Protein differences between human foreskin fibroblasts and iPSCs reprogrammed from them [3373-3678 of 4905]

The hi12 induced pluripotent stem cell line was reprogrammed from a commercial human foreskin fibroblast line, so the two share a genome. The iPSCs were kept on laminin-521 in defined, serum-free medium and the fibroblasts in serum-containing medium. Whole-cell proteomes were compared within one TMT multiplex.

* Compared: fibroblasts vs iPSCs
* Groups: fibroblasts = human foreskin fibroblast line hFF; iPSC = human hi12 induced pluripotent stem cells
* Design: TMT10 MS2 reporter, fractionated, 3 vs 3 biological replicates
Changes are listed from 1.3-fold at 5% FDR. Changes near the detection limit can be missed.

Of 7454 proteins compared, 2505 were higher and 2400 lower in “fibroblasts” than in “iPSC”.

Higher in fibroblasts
gene name	fold	replicates agreeing	q
IFT172	1.9x	3/3	8e-05
MBOAT7	1.9x	3/3	2e-05
DCTN4	1.9x	3/3	4e-05
BBS7	1.9x	3/3	0.0005
LPIN2	1.9x	3/3	0.0003
TMOD3	1.9x	3/3	8e-06
CAPZB	1.9x	3/3	0.0002
CFL1	1.9x	3/3	0.002
RBM3	1.9x	3/3	0.0001
TMEM38B	1.9x	3/3	0.0002
DPM1	1.9x	3/3	3e-05
MT1E	1.9x	3/3	0.001
IGF2R	1.9x	3/3	1e-05
SVIP	1.9x	3/3	0.007
IDH3A	1.9x	3/3	2e-05
GANAB	1.9x	3/3	0.0004
CDK17	1.8x	3/3	0.0003
OSBPL8	1.8x	3/3	0.0002
CAB39L	1.8x	3/3	0.001
SEPTIN8	1.8x	3/3	0.001
LMAN1	1.8x	3/3	1e-05
AMOTL2	1.8x	3/3	0.004
CUL5	1.8x	3/3	0.0003
USP15	1.8x	3/3	1e-05
ARHGAP21	1.8x	3/3	2e-05
UNK	1.8x	3/3	4e-05
RNPEP	1.8x	3/3	3e-05
VTI1B	1.8x	3/3	1e-05
ARMH3	1.8x	3/3	0.0007
EXOC4	1.8x	3/3	5e-05
BICD2	1.8x	3/3	2e-05
SP110	1.8x	3/3	0.0002
PPP3CA	1.8x	3/3	3e-05
CTSD	1.8x	3/3	2e-05
NT5C	1.8x	3/3	0.003
SH3GLB1	1.8x	3/3	3e-05
CAMK2G	1.8x	3/3	3e-05
SH3D19	1.8x	3/3	2e-05
FCHO2	1.8x	3/3	0.0001
VMA21	1.8x	3/3	0.02
STT3A	1.8x	3/3	2e-05
MT1G	1.8x	3/3	0.002
XRN1	1.8x	3/3	2e-05
ABCD3	1.8x	3/3	0.0008
AK3	1.8x	3/3	7e-06
SLC7A1	1.8x	3/3	0.0003
CEP250	1.8x	3/3	2e-05
CMC4	1.8x	3/3	0.0009
UBE2J1	1.8x	3/3	0.0001
SEPTIN9	1.8x	3/3	8e-06
EPN2	1.8x	3/3	0.0001
ARNT	1.8x	3/3	0.009
EDEM3	1.8x	3/3	0.005
PTPN23	1.8x	3/3	1e-05
PTPN11	1.8x	3/3	1e-05
PRPS1	1.8x	3/3	6e-06
ARHGAP22	1.8x	3/3	0.0001
AP3M1	1.8x	3/3	0.006
ACADSB	1.8x	3/3	0.0009
CYFIP1	1.8x	3/3	0.002
VPS33A	1.8x	3/3	4e-05
NTAN1	1.8x	3/3	0.0004
IFT22	1.8x	3/3	0.01
IKBKG	1.8x	3/3	1e-05
FBLIM1	1.8x	3/3	5e-05
AP2B1	1.8x	3/3	0.0001
TOR1B	1.8x	3/3	7e-05
GYS1	1.8x	3/3	0.003
GALK1	1.8x	3/3	2e-05
BCL9	1.8x	3/3	0.005
MARCHF5	1.8x	3/3	0.002
TWF2	1.8x	3/3	0.002
PPP6R2	1.8x	3/3	0.0008
CUX1	1.8x	3/3	6e-05
TRIM32	1.8x	3/3	0.0002
TMED1	1.8x	3/3	0.03
BORCS5	1.8x	3/3	0.0006
ERI3	1.8x	3/3	0.001
ADD3	1.8x	3/3	2e-05
SBF2	1.8x	3/3	0.009
TSC22D2	1.8x	3/3	0.0008
ATG3	1.8x	3/3	2e-05
MYO9A	1.8x	3/3	0.0008
NR2C2AP	1.8x	3/3	0.0006
DYNC1H1	1.8x	3/3	8e-05
BIN1	1.8x	3/3	4e-05
PIK3R2	1.8x	3/3	0.0007
PPCS	1.8x	3/3	0.0007
NUB1	1.8x	3/3	6e-05
METTL26	1.8x	3/3	3e-05
ARHGEF40	1.8x	3/3	3e-05
HECTD3	1.8x	3/3	5e-05
SMARCC2	1.8x	3/3	6e-05
DDRGK1	1.8x	3/3	3e-05
HMGN2	1.8x	3/3	0.005
NANS	1.8x	3/3	2e-05
MAN1B1	1.8x	3/3	0.0004
MPDU1	1.8x	3/3	0.009
LMAN2	1.8x	3/3	0.0002
GATD1	1.8x	3/3	0.008
HIP1R	1.8x	3/3	0.0001
PDXK	1.8x	3/3	0.001
EPN1	1.8x	3/3	0.002
ROCK1	1.8x	3/3	2e-05
IRS2	1.8x	3/3	0.0009
ACAP2	1.8x	3/3	0.0006
DIP2C	1.8x	3/3	0.0002
ACO1	1.8x	3/3	2e-05
MCRIP1	1.8x	3/3	0.0001
C6orf89	1.8x	3/3	0.001
PTPRK	1.8x	3/3	9e-05
ALG2	1.8x	3/3	0.02
ATP6V1E1/ATP6V1E2	1.8x	3/3	0.008
SZT2	1.8x	3/3	0.004
PPA2	1.8x	3/3	0.0007
RPN2	1.8x	3/3	0.01
DENND1A	1.8x	3/3	0.0003
TTC13	1.8x	3/3	0.0008
WDR55	1.8x	3/3	0.0001
HNRNPUL2	1.8x	3/3	2e-05
ARCN1	1.8x	3/3	7e-06
TP53I3	1.8x	3/3	0.0002
LRRFIP1	1.8x	3/3	0.001
RTN4	1.8x	3/3	4e-05
ZFYVE16	1.8x	3/3	1e-05
URGCP	1.8x	3/3	0.0007
ERCC6	1.8x	3/3	0.008
MALT1	1.8x	3/3	9e-05
AIP	1.8x	3/3	0.0001
CDK6	1.8x	3/3	0.0003
EIPR1	1.8x	3/3	0.0001
BLTP2	1.8x	3/3	0.02
C1orf50	1.8x	3/3	0.002
FKBP1A	1.8x	3/3	0.001
CHM	1.8x	3/3	0.002
DLST	1.8x	3/3	2e-05
DNAJC30	1.8x	3/3	0.005
SDCCAG8	1.8x	3/3	0.002
CCDC8	1.8x	3/3	0.0008
MLLT1	1.8x	3/3	0.02
SUCLG1	1.8x	3/3	2e-05
AP3D1	1.7x	3/3	0.0009
TBC1D22A	1.7x	3/3	0.002
TRIM56	1.7x	3/3	0.0004
CMC2	1.7x	3/3	0.004
NUCB1	1.7x	3/3	1e-05
TNPO2	1.7x	3/3	0.003
INPPL1	1.7x	3/3	4e-05
ANP32B	1.7x	3/3	1e-05
PALS1	1.7x	3/3	5e-05
SDC1	1.7x	3/3	0.0007
FLOT1	1.7x	3/3	2e-05
H1-2	1.7x	3/3	0.007

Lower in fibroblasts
gene	fold	replicates agreeing	q
SRSF7	1.6x	3/3	6e-05
ATPAF1	1.6x	3/3	0.01
SSB	1.6x	3/3	0.02
NCAPG2	1.6x	3/3	7e-05
HAUS8	1.6x	3/3	0.01
KMT2B	1.6x	3/3	0.002
CTR9	1.6x	3/3	0.0003
TSR2	1.6x	3/3	0.002
POLR2A	1.6x	3/3	2e-05
NAA20	1.6x	3/3	0.05
IK	1.6x	3/3	6e-05
UQCRH	1.6x	3/3	0.002
TFAP4	1.6x	3/3	0.0009
ARFIP2	1.6x	3/3	0.0001
DNAJC7	1.6x	3/3	0.002
ATR	1.6x	3/3	0.01
THOC2	1.6x	3/3	0.0001
SPAST	1.6x	3/3	0.0007
CLK1	1.6x	3/3	0.02
ING4	1.6x	3/3	0.04
MTERF4	1.6x	3/3	0.005
FTSJ3	1.6x	3/3	0.0007
RBM25	1.6x	3/3	0.0002
NOL11	1.6x	3/3	0.0002
PNN	1.6x	3/3	0.0002
POLR2H	1.6x	3/3	0.004
ZC3H4	1.6x	3/3	0.008
YTHDF1	1.6x	3/3	0.001
GLA	1.6x	3/3	6e-05
LAS1L	1.6x	3/3	4e-05
SMC6	1.6x	3/3	0.0003
SMG5	1.6x	3/3	0.01
DPH6	1.6x	3/3	0.001
MIOS	1.6x	3/3	0.0001
HDHD5	1.6x	3/3	0.03
QRICH1	1.6x	3/3	8e-05
MRPL19	1.6x	3/3	0.001
MTPAP	1.6x	3/3	8e-05
UBE2K	1.6x	3/3	0.0002
CHN1	1.6x	3/3	0.008
EXOSC10	1.6x	3/3	7e-05
IMP4	1.6x	3/3	0.0004
EIF1AD	1.6x	3/3	0.003
HAUS6	1.6x	3/3	0.0004
RPL21	1.6x	3/3	5e-05
PHF5A	1.6x	3/3	0.0003
CHAMP1	1.6x	3/3	3e-05
PRDX1	1.6x	3/3	0.008
CHD4	1.6x	3/3	0.0008
DPYSL4	1.6x	3/3	0.002
GEMIN8	1.6x	3/3	0.01
LUC7L3	1.6x	3/3	0.0008
SMNDC1	1.6x	3/3	0.01
PDHB	1.6x	3/3	0.0001
KIAA0753	1.6x	3/3	0.002
BUD13	1.6x	3/3	0.0001
SURF6	1.6x	3/3	3e-05
RBM33	1.6x	3/3	0.003
SPOUT1	1.6x	3/3	0.0001
MRPS34	1.6x	3/3	0.01
INTS10	1.6x	3/3	0.0006
SMC5	1.6x	3/3	0.0001
GTPBP6	1.6x	3/3	0.001
SMARCA1	1.6x	3/3	7e-05
SPICE1	1.6x	3/3	0.002
ZNF292	1.6x	3/3	0.0002
EXOSC2	1.6x	3/3	0.0003
TFCP2	1.6x	3/3	0.005
SEC23B	1.6x	3/3	0.0009
LRP6	1.6x	3/3	0.005
RCC1L	1.6x	3/3	0.002
THOC7	1.6x	3/3	0.0002
RRP12	1.6x	3/3	0.0003
LCMT1	1.5x	3/3	0.0007
STXBP4	1.5x	3/3	0.002
ORC4	1.5x	3/3	0.02
PLEKHA5	1.5x	3/3	2e-05
SNRNP40	1.5x	3/3	0.0004
UQCRQ	1.5x	3/3	0.05
PELI1	1.5x	3/3	0.02
TNPO3	1.5x	3/3	0.0002
XRCC6	1.5x	3/3	0.006
UMPS	1.5x	3/3	3e-05
WDR18	1.5x	3/3	0.006
MED22	1.5x	3/3	0.001
CUSTOS	1.5x	3/3	0.002
DOT1L	1.5x	3/3	0.007
CPSF4	1.5x	3/3	0.0002
MRPL47	1.5x	3/3	0.0005
MRPS2	1.5x	3/3	7e-05
ABCB6	1.5x	3/3	0.0005
SMU1	1.5x	3/3	0.0005
CLPX	1.5x	3/3	7e-05
CDK5RAP2	1.5x	3/3	0.02
FBXW11	1.5x	3/3	0.03
SRSF10	1.5x	3/3	0.004
FUBP1	1.5x	3/3	0.01
REPS1	1.5x	3/3	0.001
U2AF2	1.5x	3/3	0.0003
FEN1	1.5x	3/3	9e-05
CDC5L	1.5x	3/3	0.002
HDAC4	1.5x	3/3	0.008
EID2	1.5x	3/3	0.01
BOP1	1.5x	3/3	0.0002
ZNF326	1.5x	3/3	0.0002
STIP1	1.5x	3/3	0.0001
PLCG1	1.5x	3/3	0.0002
CLGN	1.5x	3/3	0.05
VPS72	1.5x	3/3	0.007
WDR3	1.5x	3/3	0.002
SFPQ	1.5x	3/3	0.0002
PABIR1	1.5x	3/3	0.005
PPP1CC	1.5x	3/3	0.0003
MRPL11	1.5x	3/3	0.0007
KDM2A	1.5x	3/3	0.001
TEK	1.5x	3/3	0.03
WDR89	1.5x	3/3	0.03
SF3A2	1.5x	3/3	0.0005
IBA57	1.5x	3/3	0.009
HNRNPH1	1.5x	3/3	7e-05
EP400	1.5x	3/3	0.0005
HNRNPH3	1.5x	3/3	0.0003
SRSF2	1.5x	3/3	0.0001
NUDT12	1.5x	3/3	0.01
FSD1	1.5x	3/3	0.002
GEN1	1.5x	3/3	0.005
PARD3	1.5x	3/3	4e-05
EXOSC6	1.5x	3/3	0.004
ZNF507	1.5x	3/3	0.01
MAML1	1.5x	3/3	0.01
PPIL2	1.5x	3/3	0.008
NOL7	1.5x	3/3	9e-05
ELP3	1.5x	3/3	0.0007
WDR83	1.5x	3/3	0.007
PAWR	1.5x	3/3	0.0005
NVL	1.5x	3/3	0.001
RUNDC1	1.5x	3/3	0.01
INTS3	1.5x	3/3	0.004
RBM12	1.5x	3/3	0.0002
POLR2C	1.5x	3/3	0.0004
MRPL18	1.5x	3/3	0.001
ATG2A	1.5x	3/3	0.001
EZR	1.5x	3/3	6e-05
ATF1	1.5x	3/3	0.0002
URB2	1.5x	3/3	0.0009
TENT4B	1.5x	3/3	0.002
PHAX	1.5x	3/3	0.0008
FOXP4	1.5x	3/3	0.02
RBM6	1.5x	3/3	4e-05
PSAT1	1.5x	3/3	0.0001
FASTKD3	1.5x	3/3	0.008
RPA1	1.5x	3/3	0.002
AKAP17A	1.5x	3/3	4e-05